STEAP3 Metalloreductase STEAP3 in Homo sapiens (entries 1 to 281 of 563)

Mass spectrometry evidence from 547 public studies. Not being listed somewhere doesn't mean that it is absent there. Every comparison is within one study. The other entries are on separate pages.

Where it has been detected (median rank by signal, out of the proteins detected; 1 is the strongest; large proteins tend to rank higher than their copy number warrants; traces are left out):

pelvis bone marrow [#250 of 5500 (1 study)]
vertebra bone marrow [#380 of 5400 (1 study)]
pelvis [#540 of 5400 (1 study)]
skull bone marrow [#520 of 4300 (1 study)]
bone marrow reticulocytes [#340 of 1700 (1 study)]
Ewing sarcoma cells [#850 of 7300 (1 study)]
vertebra [#790 of 5700 (1 study)]
SK-MEL-147 cells [#970 of 8000 (1 study)]
SaOS-2 cells [#870 of 5400 (2 studies, 720 to 1000)]
skull [#850 of 5100 (1 study)]
hepatocytes [#770 of 3500 (7 studies, 570 to 1200)]
SU.86.86 cells [#1200 of 7900 (1 study)]
MDA-MB-435 cells [#610 of 2000 (1 study)]
ovary [#650 of 2300 (1 study)]
DKFZ-BT40 cells [#1000 of 5600 (1 study)]
liver [#940 of 4700 (20 studies, middle half 850 to 1100)]
U-87 MG cells [#990 of 5200 (4 studies, 480 to 1100)]
primary hepatocytes [#1100 of 4900 (3 studies, 990 to 1200)]
JHOC-5 cells [#1300 of 6900 (2 studies, 560 to 2000)]
aortic valve [#1000 of 3800 (1 study)]
hepatocyte spheroids [#960 of 3200 (3 studies, 730 to 1000)]
patient-derived tumoroids [#1400 of 6600 (1 study)]
NCI-H23 cells [#1300 of 5400 (2 studies, 1200 to 1400)]
cholangiocytes [#1500 of 7500 (1 study)]
astrocytes (Homo sapiens with Human immunodeficiency virus 1 with Severe acute respiratory syndrome coronavirus 2) [#1300 of 5600 (1 study)]
articular chondrocytes [#1500 of 7200 (1 study)]
intrahepatic cholangiocarcinoma cell lines [#940 of 2700 (1 study)]
astrocytes [#1300 of 4800 (2 studies, 920 to 1700)]
HepaRG cells [#910 of 2200 (3 studies, 840 to 1000)]
anterior lens capsule [#1400 of 5500 (1 study)]
platelets [#1200 of 3500 (4 studies, 500 to 2400)]
BLM cells [#1700 of 7700 (1 study)]
astrocytes (Homo sapiens with Severe acute respiratory syndrome coronavirus 2) [#1500 of 5600 (1 study)]
glioma stem cells [#1900 of 8500 (2 studies, 640 to 3200)]
Merkel cell carcinoma xenograft tumor (Homo sapiens with Mus musculus) [#2200 of 11000 (1 study)]
glioblastoma cells [#1800 of 6800 (4 studies, 1100 to 4600)]
SF188 cells [#1100 of 2800 (1 study)]
HPNE cells [#1500 of 4900 (1 study)]
PEO1 cells [#1800 of 6300 (1 study)]
SK-BR-3 cells [#1700 of 5600 (3 studies, 1600 to 3300)]
1BR3-hTERT cells [#1900 of 7400 (1 study)]
LNCaP AI cells [#1900 of 6700 (1 study)]
1321N1 cells [#2400 of 11000 (1 study)]
KYSE-270 cells [#2100 of 8300 (1 study)]
ERα-CALUX cells [#1600 of 4700 (1 study)]
HT-1080 cells [#1700 of 5000 (5 studies, 1400 to 2600)]
RCC4 cells [#1900 of 6300 (1 study)]
BT40 cells [#1700 of 4600 (1 study)]
monocyte-derived macrophages [#1800 of 5700 (4 studies, 560 to 3100)]
liver spheroids [#1500 of 3600 (2 studies, 720 to 2200)]
WaGa cells (Homo sapiens with Merkel cell polyomavirus) [#1600 of 4200 (1 study)]
NCI-H660 cells [#2400 of 9500 (1 study)]
head and neck squamous cell carcinoma tumor [#2400 of 9200 (1 study)]
craniopharyngioma [#1900 of 5300 (1 study)]
NCH82 cells [#1300 of 2600 (1 study)]
Tig120 fibroblasts [#1500 of 3500 (1 study)]
ES-2 cells [#1800 of 4800 (1 study)]
olfactory mucosa [#1500 of 3300 (1 study)]
MCF10A cells [#2200 of 6800 (6 studies, 550 to 3800)]
AC16 cells [#2200 of 6500 (2 studies, 1700 to 2700)]
U2OS cells [#2200 of 6500 (14 studies, middle half 1700 to 2900)]
Hs 578T cells [#2100 of 5800 (1 study)]
143B cells [#1900 of 4500 (1 study)]
A-498 cells [#2000 of 5300 (2 studies, 1900 to 2200)]
blood [#1600 of 3400 (1 study)]
imBMEP-A cells [#1700 of 3500 (1 study)]
A549-ACE2 cells (Homo sapiens with Severe acute respiratory syndrome-related coronavirus) [#2100 of 5700 (1 study)]
Kasumi-1 cells [#1900 of 4500 (1 study)]
hTERT RPE-1 cells [#2600 of 7800 (2 studies, 2300 to 2900)]
H4 cells [#2100 of 5100 (1 study)]
SNU-387 cells [#2300 of 6300 (2 studies, 2200 to 2500)]
PSN1 cells [#2800 of 8900 (1 study)]
NCI-H1975 cells [#2600 of 7900 (1 study)]
skeletal muscle [#2100 of 5100 (1 study)]
BT-549 cells [#2100 of 5200 (2 studies, 1100 to 3100)]
ARPE-19 cells [#2400 of 6600 (2 studies, 2100 to 2700)]
brainstem [#1900 of 4000 (1 study)]
meibomian gland carcinoma cells [#1800 of 3800 (1 study)]
myospheres [#1500 of 2500 (1 study)]
dermal fibroblasts [#2300 of 5800 (5 studies, 1200 to 4000)]
placental villi (Homo sapiens with Zika virus) [#1700 of 3200 (1 study)]
cultured breast cell line [#2500 of 6900 (1 study)]
pancreatic cancer cells [#2600 of 7000 (2 studies, 2200 to 2900)]
PeTa cells [#1900 of 3700 (1 study)]
ACHN cells [#1800 of 3400 (1 study)]
SKM-1 cells [#2400 of 6000 (1 study)]
placental villi [#1800 of 3200 (1 study)]
786-O cells [#1500 of 2200 (1 study)]
MDA-MB-231 cells [#2200 of 5000 (18 studies, middle half 1700 to 2700)]
lung adenocarcinoma cells [#2700 of 7100 (2 studies, 2300 to 3000)]
gingival fibroblasts (Homo sapiens with Human alphaherpesvirus 1) [#2300 of 5200 (1 study)]
exocrine pancreas [#2400 of 5800 (2 studies)]
MIA PaCa-2 cells [#2600 of 6500 (4 studies, 1900 to 3500)]
kidney [#2500 of 6400 (1 study)]
U937 cells [#2200 of 4900 (3 studies, 1600 to 2200)]
mesenchymal stem cells [#2600 of 6800 (1 study)]
lung microvascular endothelial cells [#2200 of 4600 (1 study)]
occipital artery [#2100 of 4200 (1 study)]
SK-OV-3 cells [#2300 of 4900 (1 study)]
low-grade serous ovarian cancer cells [#1900 of 3400 (1 study)]
olfactory bulb [#1900 of 3300 (1 study)]
liver metastasis [#2700 of 7000 (1 study)]
bone marrow mesenchymal stromal cells [#2300 of 4800 (2 studies, 1400 to 3100)]
SNU-C5 cells (Homo sapiens with Escherichia coli) [#3100 of 9100 (1 study)]
transplanted colon organoids [#2300 of 4700 (1 study)]
honeycomb cyst airway [#2000 of 3500 (1 study)]
bone marrow mesenchymal stem cells [#2500 of 5500 (2 studies, 1300 to 3600)]
hematopoietic stem cells [#2000 of 3500 (1 study)]
GAMG cells [#2800 of 7000 (2 studies, 2000 to 3600)]
hESC-derived organoids [#2800 of 7200 (1 study)]
T-REx-293 cells [#3200 of 8900 (1 study)]
Ishikawa cells [#2500 of 5400 (2 studies, 2200 to 2700)]
bronchoalveolar lavage fluid [#2300 of 4600 (1 study)]
iPSC-derived astrocytes [#2800 of 6800 (4 studies, 540 to 3500)]
MEG-01 cells [#2900 of 7300 (2 studies, 2300 to 3500)]
MRC-5 cells [#2600 of 5900 (1 study)]
HEL cells [#2500 of 5500 (1 study)]
SNU-C5 cells [#3000 of 8000 (1 study)]
HSMM-C3 cells [#2200 of 4100 (1 study)]
RPE1 cells [#2400 of 5100 (2 studies, 1700 to 3200)]
KGN cells [#2100 of 3800 (2 studies, 1500 to 2700)]
Flp-In 293 cells [#3000 of 7700 (1 study)]
pluripotent stem cells [#2600 of 5600 (1 study)]
DKFZ-BT66 cells [#2600 of 5700 (1 study)]
RPTEC/TERT1 cells [#2200 of 4000 (1 study)]
GP2d cells [#2700 of 6200 (1 study)]
Panc-1 cells [#2800 of 6600 (5 studies, 2200 to 3500)]
glioblastoma tumor [#2000 of 3100 (1 study)]
ML-2 cells [#2700 of 5800 (1 study)]
LS1034 cells [#3100 of 7900 (1 study)]
blood platelets [#2000 of 3200 (3 studies, 1300 to 2000)]
N/TERT-1 keratinocytes [#2900 of 6900 (1 study)]
TT cells [#3200 of 8100 (1 study)]
thoracic aorta [#2900 of 6800 (1 study)]
LM2 cells [#3100 of 7400 (1 study)]
MRC-5 cells (Homo sapiens with Simian adenovirus Y25 with Severe acute respiratory syndrome coronavirus 2) [#2700 of 5900 (1 study)]
LPS141 cells [#3200 of 8200 (1 study)]
OE33 cells [#2700 of 5500 (1 study)]
brain endothelial cells [#3300 of 8500 (1 study)]
IMR-90 cells [#3100 of 7500 (1 study)]
DU145 cells [#2900 of 6200 (2 studies, 2200 to 3600)]
DLD-1 cells [#3400 of 8900 (3 studies, 2700 to 4300)]
EGI-1 cells [#2800 of 5800 (1 study)]
Flp-In T-REx 293 cells [#3400 of 8300 (1 study)]
skeletal muscle myotubes [#2200 of 3600 (1 study)]
metastatic pancreatic ductal adenocarcinoma tumor [#3100 of 7000 (1 study)]
HepG2 cells [#3100 of 7000 (16 studies, middle half 2600 to 3500)]
SW1463 cells [#3500 of 8600 (1 study)]
HEK293 cells [#3200 of 7100 (30 studies, middle half 2700 to 3900)]
BT-20 cells [#3400 of 8100 (1 study)]
kidney endothelial cells [#3500 of 8500 (1 study)]
MFM223 and MDA-MB-231 cells [#3200 of 6900 (1 study)]
HEK293 Flp-In cells [#3500 of 8400 (1 study)]
giant cell tumor of bone cells [#3200 of 7000 (1 study)]
lung endothelial cells [#3500 of 8500 (1 study)]
breast tumor [#2600 of 4600 (1 study)]
keratinocytes [#2500 of 4300 (3 studies, 1500 to 2500)]
HaCaT cells [#3500 of 8400 (3 studies, 3100 to 3600)]
IGROV1 cells [#2800 of 5200 (1 study)]
osteosarcoma cells [#3300 of 7100 (1 study)]
A549 cells (Homo sapiens with Simian adenovirus Y25 with Severe acute respiratory syndrome coronavirus 2) [#3100 of 6400 (1 study)]
HEK293T cells [#3300 of 7200 (17 studies, middle half 2800 to 3700)]
skin [#2900 of 5400 (1 study)]
SUM159PT cells [#2900 of 5600 (5 studies, 1700 to 3400)]
THP-1 cells [#3100 of 6100 (6 studies, 260 to 3800)]
KM12 cells [#3200 of 6700 (1 study)]
esophagus [#3000 of 5900 (2 studies, 2600 to 3500)]
A431 cells [#3500 of 8000 (2 studies, 3300 to 3700)]
limbal epithelial stem cells [#2500 of 4100 (1 study)]
peripheral blood mononuclear cells [#3200 of 6500 (2 studies, 3000 to 3400)]
A549 cells [#3400 of 7200 (15 studies, middle half 3000 to 4400)]
placenta barrier model [#3400 of 7000 (1 study)]
colorectal cancer organoids [#3200 of 6200 (1 study)]
bile duct [#2700 of 4600 (1 study)]
tumor pericytes [#3000 of 5600 (1 study)]
MDA-MB-468 cells [#3300 of 6700 (3 studies, 2800 to 3900)]
LS180 cells [#4300 of 11000 (1 study)]
cardiac endothelial cells [#3700 of 8400 (1 study)]
lung [#3800 of 8800 (3 studies, 3700 to 5300)]
OV231 cells [#3500 of 7200 (1 study)]
AML cells [#3200 of 6000 (3 studies, 3000 to 3700)]
pancreas [#3200 of 6200 (3 studies, 2000 to 4100)]
prostate cancer cells [#4000 of 9600 (1 study)]
SiHa cells (Homo sapiens with Human papillomavirus type 16) [#2600 of 3900 (1 study)]
nasal epithelium ALI culture [#2700 of 4300 (1 study)]
TIG-3 cells [#3400 of 6700 (1 study)]
OCI-AML3 cells [#2700 of 4300 (3 studies, 2600 to 3500)]
CaOV3 cells [#2900 of 5000 (1 study)]
liver endothelial cells [#3800 of 8400 (1 study)]
liver sinusoidal endothelial cells [#3400 of 6800 (1 study)]
PLB-985 cells [#3200 of 5900 (1 study)]
HCT-15 cells [#3200 of 5900 (2 studies, 3000 to 3400)]
K562 cells [#3500 of 6900 (11 studies, middle half 3000 to 4000)]
THP-1 macrophages [#3100 of 5500 (2 studies, 2400 to 3800)]
PC-3 cells [#3600 of 7500 (5 studies, 3100 to 4100)]
nasal epithelium ALI culture (Homo sapiens with Severe acute respiratory syndrome coronavirus 2) [#2700 of 4300 (1 study)]
Huh7 xenograft tumor (Homo sapiens with Mus musculus) [#2800 of 4400 (1 study)]
osteoblasts [#3500 of 7100 (1 study)]
skin tumor [#3400 of 6500 (1 study)]
NB1 cells [#3900 of 8300 (2 studies, 3800 to 3900)]
cultured cancer cells [#3900 of 8300 (1 study)]
Huh7 cells [#4200 of 9800 (3 studies, 1900 to 6000)]
myotubes [#3000 of 4800 (1 study)]
SW1990 cells [#3600 of 7000 (1 study)]
aortic endothelial cells [#4000 of 8600 (1 study)]
EBC-1 cells [#3600 of 7100 (1 study)]
HPAC cells [#3400 of 6100 (1 study)]
A549-ACE2 cells (Homo sapiens with Severe acute respiratory syndrome coronavirus 2) [#3300 of 5700 (3 studies, 2000 to 4300)]
pericytes (Homo sapiens with Human immunodeficiency virus 1 with Severe acute respiratory syndrome coronavirus 2) [#3500 of 6500 (1 study)]
COR-L24 cells [#4000 of 8500 (1 study)]
H441 cells [#3800 of 7700 (2 studies, 3000 to 4600)]
jejunal mucosa [#3500 of 6400 (1 study)]
pericytes [#3500 of 6500 (1 study)]
U1 cells (Homo sapiens with Human immunodeficiency virus 1) [#3500 of 6400 (1 study)]
medulloblastoma [#4000 of 8200 (1 study)]
pleura [#3300 of 5500 (1 study)]
MV4-11 cells [#3800 of 7400 (3 studies, 3400 to 5600)]
pericytes (Homo sapiens with Severe acute respiratory syndrome coronavirus 2) [#3500 of 6500 (1 study)]
NCI-H2030 cells [#3300 of 5600 (2 studies, 2800 to 3800)]
medulloblastoma tumor [#4000 of 8300 (1 study)]
HEL92.1.7 cells [#3400 of 5800 (1 study)]
granulosa cells [#3400 of 5700 (1 study)]
hepatic stellate cells [#3600 of 6400 (1 study)]
A549-ACE2 cells [#3400 of 5700 (3 studies, 2300 to 4400)]
HCT116 cells [#4000 of 7800 (7 studies, 2700 to 6100)]
heart [#2900 of 4200 (1 study)]
HL-60 cells [#3400 of 5700 (1 study)]
breast [#3700 of 6600 (2 studies, 3600 to 3700)]
NCI-H292 cells [#3500 of 6000 (1 study)]
KM12C cells [#3700 of 6800 (1 study)]
LS174T cells [#3500 of 6000 (1 study)]
bladder cancer cell lines [#3200 of 4900 (1 study)]
pancreatic tumor [#4100 of 8200 (2 studies, 3600 to 4600)]
LX-2 cells [#3900 of 7300 (2 studies, 3700 to 4100)]
gastric cancer cell lines [#4000 of 7500 (1 study)]
NCI-H1568 cells [#3900 of 7200 (1 study)]
SH-SY5Y cells [#4200 of 8400 (5 studies, 3600 to 4800)]
UM-UC-3 cells [#3300 of 5200 (1 study)]
HaCaT cells (Homo sapiens with Human alphaherpesvirus 1) [#3800 of 6600 (1 study)]
iPSC-derived astrocytes (Homo sapiens with JC polyomavirus) [#4100 of 7600 (1 study)]
SET-2 cells [#3600 of 5900 (1 study)]
colon goblet cells [#3800 of 6800 (1 study)]
heart left ventricle [#3500 of 5600 (2 studies, 1800 to 5200)]
QBI-293 cells [#3900 of 7000 (1 study)]
T47D cells [#3800 of 6400 (2 studies, 3700 to 3800)]
OECM-1 cells [#3900 of 6700 (1 study)]
colorectal tumor [#4300 of 8000 (2 studies, 1900 to 6700)]
kidney tubules [#3400 of 5000 (1 study)]
KG-1 cells [#3800 of 6000 (1 study)]
valve interstitial cells [#4200 of 7600 (1 study)]
skin organoid epidermis [#4100 of 7100 (1 study)]
A549 cells (Homo sapiens with Human adenovirus C serotype 5) [#3700 of 5600 (1 study)]
substantia nigra [#3600 of 5200 (1 study)]
MCF-7 cells [#4300 of 7400 (11 studies, middle half 3600 to 4500)]
KG-1a cells [#3800 of 6000 (1 study)]
induced pluripotent stem cells [#4400 of 7800 (5 studies, 3400 to 5300)]
UT-7 cells [#3800 of 5900 (1 study)]
ovarian tumor [#4400 of 7700 (2 studies, 3400 to 5300)]
jejunal enteroids [#4100 of 6700 (1 study)]
MelJuSo cells [#4100 of 6700 (1 study)]
WM239A cells [#4300 of 7200 (1 study)]
umbilical vein endothelial cells [#4100 of 6700 (1 study)]
OV81.2 cells [#4300 of 7200 (1 study)]
HAP1 cells [#4400 of 7400 (6 studies, 3500 to 5900)]
OCI-AML5 cells [#3900 of 5900 (1 study)]
MDA-MB-231-LM2 cells [#3800 of 5600 (1 study)]
A549 cells (Homo sapiens with Influenza A virus) [#4800 of 8800 (2 studies, 3600 to 6100)]
leukemic stem/progenitor cells [#4600 of 7800 (1 study)]
synovial membrane [#4300 of 7000 (1 study)]
SIG-M5 cells [#4000 of 5800 (1 study)]
induced hepatocytes [#4000 of 5900 (1 study)]
fibroblasts [#4500 of 7300 (3 studies, 2500 to 4800)]
jejunal enterocytes [#4100 of 6200 (1 study)]
HT-29 cells [#4600 of 7500 (1 study)]
ME-1 cells [#4000 of 5800 (1 study)]
pancreatic islets [#4400 of 6900 (1 study)]
D283 Med cells [#5200 of 9600 (1 study)]
OCI-AML2 cells [#4100 of 6100 (1 study)]
A673 cells [#4200 of 6300 (1 study)]
proximal tubular epithelial cells [#4200 of 6400 (1 study)]
brain microvascular endothelial cells [#4300 of 6500 (2 studies, 3500 to 5200)]